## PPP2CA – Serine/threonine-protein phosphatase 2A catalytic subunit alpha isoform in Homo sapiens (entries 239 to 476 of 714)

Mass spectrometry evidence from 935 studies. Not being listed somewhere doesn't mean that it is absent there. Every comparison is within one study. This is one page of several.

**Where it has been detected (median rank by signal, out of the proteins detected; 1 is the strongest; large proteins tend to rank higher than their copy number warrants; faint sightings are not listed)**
- A375 cells | no. 920 of 5500 (9 studies, middle half 670 to 970)
- KG-1a cells | no. 960 of 6000 (1 study)
- embryoid bodies | no. 1100 of 7200 (1 study)
- left ventricle myocardium | no. 640 of 2700 (1 study)
- nasal epithelium ALI culture | no. 820 of 4300 (1 study)
- aortic smooth muscle cells | no. 910 of 5300 (1 study)
- LP-1 cells | no. 1100 of 8100 (1 study)
- HEK293T cells | no. 930 of 5500 (32 studies, middle half 540 to 1800)
- tumor interstitial fluid | no. 600 of 2200 (1 study)
- regulatory T cells | no. 710 of 3100 (1 study)
- prefrontal cortex | no. 910 of 5100 (2 studies, 770 to 1100)
- KM12L4a cells | no. 960 of 5600 (1 study)
- NB4 cells | no. 990 of 6000 (1 study)
- AC16 cells (Homo sapiens with Severe acute respiratory syndrome coronavirus 2) | no. 850 of 4400 (1 study)
- KM12 cells | no. 960 of 5500 (2 studies, 790 to 1100)
- skeletal muscle myotubes | no. 740 of 3300 (1 study)
- HCT116 cells | no. 980 of 5700 (27 studies, middle half 670 to 2000)
- nasal epithelium ALI culture (Homo sapiens with Severe acute respiratory syndrome coronavirus 2) | no. 850 of 4300 (1 study)
- anterior lens capsule | no. 960 of 5500 (1 study)
- glioma stem cells | no. 1100 of 7000 (3 studies, 300 to 2100)
- CD4+ CAR-T cells | no. 930 of 5100 (1 study)
- right ventricle myocardium | no. 670 of 2600 (1 study)
- sperm | no. 790 of 3600 (4 studies, 290 to 1000)
- AML cells | no. 990 of 5700 (3 studies, 43 to 1000)
- peripheral blood AML blasts | no. 980 of 5500 (1 study)
- RCC4 cells | no. 1000 of 6300 (1 study)
- menstrual blood-derived mesenchymal stem cells | no. 470 of 1300 (1 study)
- endometrium | no. 830 of 4000 (1 study)
- SiHa cells | no. 500 of 1400 (1 study)
- HPAC cells | no. 650 of 2400 (3 studies, 560 to 2100)
- SCC13 cells | no. 880 of 4400 (1 study)
- JSQ-3 cells | no. 770 of 3300 (1 study)
- HK-2 cells | no. 920 of 4600 (2 studies, 650 to 1200)
- nasal secretions | no. 510 of 1400 (1 study)
- OCI-Ly1 cells | no. 1200 of 7900 (1 study)
- keratinocytes | no. 880 of 4200 (5 studies, 300 to 1700)
- retinal pigment epithelium | no. 1200 of 7100 (1 study)
- gastric cancer cell lines | no. 1200 of 7500 (1 study)
- myoblasts | no. 610 of 2000 (1 study)
- type 1 skeletal muscle fibers | no. 600 of 1900 (1 study)
- UPMD2 cells | no. 780 of 3200 (1 study)
- CD3+ T cells | no. 780 of 3100 (1 study)
- conventional CD4+ T cells | no. 760 of 3000 (1 study)
- red blood cells | no. 360 of 650 (4 studies, 230 to 370)
- intestinal organoid monolayers (Homo sapiens with microbial community) | no. 1100 of 6300 (1 study)
- CD34+ bone marrow cells | no. 900 of 4100 (1 study)
- blood platelets | no. 620 of 1900 (3 studies, 520 to 710)
- MM.1S cells | no. 1100 of 5900 (5 studies, 870 to 2100)
- 1321N1 cells | no. 1500 of 11000 (1 study)
- T cells | no. 920 of 4200 (6 studies, 300 to 1900)
- NCI-H1568 cells | no. 1200 of 7200 (1 study)
- activated CD4+ T cells | no. 840 of 3400 (1 study)
- SQ20B cells | no. 810 of 3200 (1 study)
- SK-BR-3 cells | no. 820 of 3200 (1 study)
- HEL92.1.7 cells | no. 1100 of 5800 (1 study)
- SKOV3-IP1 cells | no. 1100 of 6300 (1 study)
- H4 neuroglioma cells | no. 850 of 3500 (1 study)
- neutrophils | no. 820 of 3200 (3 studies, 710 to 960)
- colon mucosa | no. 830 of 3300 (3 studies, 680 to 930)
- LNCaP cells | no. 1000 of 5000 (4 studies, 880 to 3900)
- THP-1 cells | no. 1100 of 5900 (12 studies, middle half 870 to 1400)
- oocytes | no. 640 of 1900 (1 study)
- PeTa cells | no. 880 of 3700 (1 study)
- endothelial colony forming cells | no. 1300 of 8300 (1 study)
- kidney tubulointerstitium | no. 1200 of 6800 (1 study)
- cortical plate | no. 750 of 2600 (1 study)
- heart | no. 870 of 3500 (4 studies, 460 to 2300)
- intestine | no. 760 of 2600 (1 study)
- MDA-MB-436 cells | no. 600 of 1600 (1 study)
- OCI cells | no. 800 of 2900 (1 study)
- acute myeloid leukemia cells | no. 980 of 4300 (1 study)
- CD34+ hematopoietic stem/progenitor cells | no. 1300 of 7000 (1 study)
- kidney cortex | no. 1200 of 6200 (1 study)
- OVCAR-8 cells | no. 1200 of 6600 (1 study)
- OCI-AML2 cells | no. 1100 of 5200 (2 studies, 850 to 1400)
- KG-1 cells | no. 1200 of 6000 (1 study)
- WI-38 cells | no. 760 of 2500 (1 study)
- myotubes | no. 700 of 2100 (1 study)
- high-grade glioma | no. 1000 of 4600 (1 study)
- iPSC-derived retinal pigment epithelium | no. 1300 of 7600 (1 study)
- PANC-1 and stellate cell co-culture | no. 720 of 2200 (1 study)
- MIA PaCa-2 cells | no. 1100 of 4900 (11 studies, middle half 660 to 2200)
- skeletal muscle | no. 720 of 2100 (8 studies, middle half 450 to 880)
- umbilical vein endothelial cells | no. 680 of 1900 (3 studies, 480 to 870)
- type 2 skeletal muscle fibers | no. 680 of 1900 (1 study)
- diffuse intrinsic pontine glioma cells | no. 790 of 2600 (1 study)
- uterine fluid | no. 760 of 2400 (1 study)
- LS174T cells | no. 1100 of 4700 (2 studies, 530 to 1600)
- RERF-LC-KJ cells | no. 890 of 3300 (1 study)
- induced regulatory T cells | no. 920 of 3500 (1 study)
- UPMM3 cells | no. 890 of 3200 (1 study)
- BT-20 cells | no. 1400 of 8100 (1 study)
- hepatocyte spheroids | no. 870 of 3100 (1 study)
- VCaP cells | no. 1300 of 7100 (1 study)
- HFF-1 cells | no. 1300 of 6500 (2 studies, 730 to 1800)
- H1944 cells | no. 820 of 2700 (1 study)
- placental villi | no. 920 of 3200 (1 study)
- SW1990 cells | no. 1400 of 7000 (1 study)
- neuroblastoma cells | no. 780 of 2300 (2 studies, 230 to 1300)
- SK-N-SH cells (Homo sapiens with Severe acute respiratory syndrome coronavirus 2) | no. 1100 of 4600 (1 study)
- SET-2 cells | no. 1300 of 5900 (1 study)
- Huh7 xenograft tumor (Homo sapiens with Mus musculus) | no. 1100 of 4400 (1 study)
- liver | no. 1100 of 4900 (9 studies, middle half 1000 to 1500)
- A-498 cells | no. 1200 of 5300 (2 studies, 410 to 2000)
- WM-266-4 cells | no. 820 of 2500 (1 study)
- head and neck squamous cell carcinoma tumor | no. 1600 of 9200 (1 study)
- ABC-1 cells | no. 980 of 3300 (1 study)
- mammary gland | no. 520 of 950 (1 study)
- pancreatic tumor | no. 1200 of 5100 (2 studies, 800 to 1600)
- OV231 cells | no. 1400 of 7200 (1 study)
- foreskin fibroblasts | no. 940 of 3000 (3 studies, 550 to 1500)
- HK-2 cells (Homo sapiens with Severe acute respiratory syndrome coronavirus 2) | no. 1100 of 4300 (1 study)
- RPE1 cells | no. 1200 of 4600 (3 studies, 500 to 1400)
- KMS-34 cells | no. 1200 of 4700 (1 study)
- HEK293T cells (Homo sapiens with Human immunodeficiency virus 1) | no. 520 of 890 (1 study)
- pancreatic stellate cells | no. 910 of 2800 (2 studies, 570 to 1300)
- cerebral organoids | no. 1300 of 5700 (6 studies, 470 to 4500)
- OCI-AML3 cells | no. 1200 of 4500 (2 studies, 820 to 1500)
- prostate tumor xenograft | no. 670 of 1500 (1 study)
- HAP1 cells | no. 1500 of 7100 (9 studies, middle half 870 to 1800)
- sputum | no. 750 of 1800 (1 study)
- lymph node | no. 780 of 2000 (1 study)
- thyroid | no. 770 of 1900 (3 studies, 740 to 870)
- EBC-1 cells | no. 1200 of 5000 (2 studies, 1000 to 1400)
- retina | no. 1100 of 4100 (2 studies, 740 to 1500)
- bone marrow reticulocytes | no. 730 of 1700 (1 study)
- SK-MEL-239 cells | no. 1200 of 4700 (1 study)
- U2OS cells | no. 1400 of 6700 (10 studies, middle half 840 to 2700)
- alveolar type 2 epithelial cells | no. 900 of 2600 (1 study)
- SK-N-BE(2) cells | no. 1300 of 5700 (2 studies, 1000 to 1600)
- AML blasts | no. 1400 of 5800 (2 studies, 1100 to 1600)
- ventricular zone | no. 920 of 2600 (1 study)
- UPMM2 cells | no. 990 of 3000 (1 study)
- C3A cells | no. 1100 of 3400 (1 study)
- kidney | no. 990 of 3000 (3 studies, 850 to 1500)
- MNT-1 cells | no. 1400 of 5800 (2 studies, 370 to 2400)
- prostate cancer cells | no. 1700 of 8400 (2 studies, 1300 to 2100)
- NBL-S cells | no. 1100 of 3900 (1 study)
- dermal fibroblasts | no. 1400 of 5800 (5 studies, 200 to 1800)
- HepG2 cells | no. 1500 of 7000 (16 studies, middle half 870 to 2000)
- BeWo b30 cells | no. 1200 of 4000 (1 study)
- A2780 cells | no. 1600 of 7600 (2 studies, 1300 to 1900)
- skin organoid epidermis | no. 1600 of 7100 (1 study)
- HEK293T cells (Homo sapiens with Human immunodeficiency virus 2) | no. 540 of 810 (1 study)
- heart left ventricle | no. 1100 of 3100 (5 studies, 600 to 2200)
- pancreatic tumor epithelium | no. 1100 of 3200 (1 study)
- tear fluid | no. 1100 of 3100 (4 studies, 700 to 1900)
- hippocampal graft (Homo sapiens with Mus musculus) | no. 1700 of 7600 (1 study)
- placental villi (Homo sapiens with Zika virus) | no. 1100 of 3200 (1 study)
- adrenal gland | no. 1400 of 4900 (2 studies, 990 to 1700)
- glioblastoma primary cells | no. 1100 of 3200 (1 study)
- air-liquid interface bronchial epithelial cultures (Homo sapiens with Rhinovirus C) | no. 840 of 1900 (1 study)
- bone marrow stromal stem cells | no. 1200 of 3700 (1 study)
- 293T cells | no. 1400 of 5400 (2 studies, 580 to 2300)
- breast cell lines | no. 940 of 2300 (1 study)
- induced hepatocytes | no. 1500 of 5900 (1 study)
- HUVEC | no. 1700 of 7500 (4 studies, 870 to 3100)
- trophoblast stem cells | no. 1400 of 5200 (2 studies, 450 to 2400)
- K029A cells | no. 1600 of 6600 (1 study)
- induced neurons | no. 1500 of 5900 (5 studies, 530 to 5600)
- BPH1 cells | no. 790 of 1600 (1 study)
- left ventricle | no. 1500 of 5600 (4 studies, 640 to 2900)
- pancreatic duct-like organoids | no. 1400 of 5000 (2 studies)
- MD55A3 cells | no. 1800 of 7700 (1 study)
- NCI-H292 cells | no. 900 of 2000 (1 study)
- SUIT-2.028 cells | no. 850 of 1700 (1 study)
- RD cells | no. 1800 of 7700 (2 studies, 430 to 3200)
- HepaRG cells | no. 950 of 2100 (2 studies, 910 to 990)
- Kasumi-1 cells | no. 1400 of 4500 (3 studies, 940 to 2700)
- jejunal enteroids | no. 1700 of 6700 (1 study)
- peripheral blood mononuclear cells | no. 1600 of 6100 (4 studies, 460 to 2400)
- embryonic stem cells | no. 1700 of 6900 (5 studies, 500 to 5300)
- placenta | no. 840 of 1600 (3 studies, 510 to 900)
- cancer-associated fibroblasts | no. 1700 of 6700 (2 studies, 530 to 2900)
- NCM460 cells | no. 780 of 1300 (1 study)
- monocytes | no. 1300 of 3400 (2 studies, 960 to 1600)
- ARPE-19 cells | no. 1700 of 6600 (2 studies, 520 to 3000)
- drain fluid | no. 830 of 1500 (1 study)
- meninges | no. 1100 of 2400 (1 study)
- lymph node perfusate | no. 840 of 1500 (1 study)
- bone marrow plasma cells | no. 1400 of 3900 (1 study)
- BxPC-3 cells | no. 1300 of 3300 (3 studies, 650 to 1300)
- AsPC-1 cells | no. 1500 of 4600 (2 studies, 600 to 2400)
- pancreatic cancer cells | no. 1900 of 7000 (2 studies, 1500 to 2200)
- colon | no. 1500 of 4400 (4 studies, 1200 to 2500)
- lymphoblastoid cells | no. 1200 of 2700 (1 study)
- memory T cells | no. 1700 of 5500 (1 study)
- luminal progenitor cells | no. 1700 of 5800 (1 study)
- N/TERT-1 keratinocytes | no. 1900 of 6900 (1 study)
- HUVEC-CS cells | no. 1700 of 5900 (1 study)
- HPAF-II cells | no. 1400 of 3800 (2 studies, 540 to 2300)
- stem cell-derived cerebral organoids | no. 1700 of 5600 (1 study)
- primary hepatocytes | no. 1700 of 5400 (2 studies, 950 to 2400)
- metastatic pancreatic ductal adenocarcinoma tumor | no. 1900 of 7000 (1 study)
- lung | no. 1300 of 3100 (7 studies, 700 to 3300)
- pancreatic tumor stroma | no. 1000 of 1900 (1 study)
- skin | no. 1300 of 3300 (4 studies, 840 to 2400)
- subcutaneous adipose tissue | no. 1100 of 2200 (3 studies, 980 to 1100)
- articular chondrocytes | no. 2000 of 7200 (1 study)
- PEO1 cells | no. 1900 of 6300 (1 study)
- sonicate fluid | no. 1200 of 2700 (1 study)
- pancreas | no. 1200 of 2600 (2 studies)
- skull | no. 1600 of 4200 (2 studies, 870 to 2300)
- visceral adipose tissue | no. 1100 of 1900 (2 studies, 1000 to 1100)
- SK-OV-3 cells | no. 1500 of 3900 (2 studies, 730 to 2300)
- coronary artery endothelial cells | no. 1700 of 4800 (2 studies, 1600 to 1800)
- intrahepatic cholangiocarcinoma cell lines | no. 1300 of 2700 (1 study)
- LPS141 cells | no. 2000 of 6600 (1 study)
- SK-MEL-28 cells | no. 2100 of 7000 (2 studies, 1300 to 2900)
- epidermal keratinocytes | no. 1300 of 2600 (2 studies, 510 to 2000)
- SNU-C5 cells (Homo sapiens with Escherichia coli) | no. 2400 of 9100 (1 study)
- SK-MEL-2 cells | no. 2000 of 6600 (1 study)
- spleen | no. 1400 of 3200 (1 study)
- low-grade serous ovarian cancer cells | no. 1500 of 3400 (1 study)
- jejunal mucosa | no. 2000 of 6400 (1 study)
- breast tumor | no. 1500 of 3500 (2 studies, 690 to 2300)
- meningioma | no. 1200 of 2100 (1 study)
- jejunal enterocytes | no. 2000 of 6200 (1 study)
- melanoma | no. 2200 of 7400 (2 studies, 1200 to 3300)
- vertebra | no. 1900 of 5700 (1 study)
- SU-DIPGXIII cells | no. 1300 of 2600 (1 study)
- skin-derived mast cells | no. 1700 of 4100 (1 study)
- 293T cells (Homo sapiens with Severe acute respiratory syndrome coronavirus 2) | no. 2300 of 7600 (1 study)
- SNU-C5 cells | no. 2300 of 8000 (1 study)
- aortic endothelial cells | no. 2000 of 6100 (2 studies, 1000 to 3100)
- LM2 cells | no. 2200 of 7400 (1 study)
- prostate | no. 1300 of 2500 (1 study)
- BJ fibroblasts | no. 1300 of 2500 (1 study)
- A673 cells | no. 2100 of 5900 (2 studies, 2000 to 2100)
- mesenchymal stem cells | no. 2300 of 6900 (2 studies, 830 to 3700)
- liver metastasis | no. 2300 of 7000 (1 study)
- Caco-2 cells (Homo sapiens with Severe acute respiratory syndrome coronavirus 2) | no. 2300 of 7400 (1 study)
- OECM-1 cells | no. 2200 of 6700 (1 study)
- U1 cells (Homo sapiens with Human immunodeficiency virus 1) | no. 2200 of 6400 (1 study)
- breast | no. 1800 of 4200 (2 studies, 970 to 2600)
- MDA-MB-468 cells | no. 2000 of 5400 (4 studies, 570 to 3700)
- carotid atherosclerotic plaque | no. 1800 of 4400 (1 study)
- NLF cells | no. 1700 of 3600 (1 study)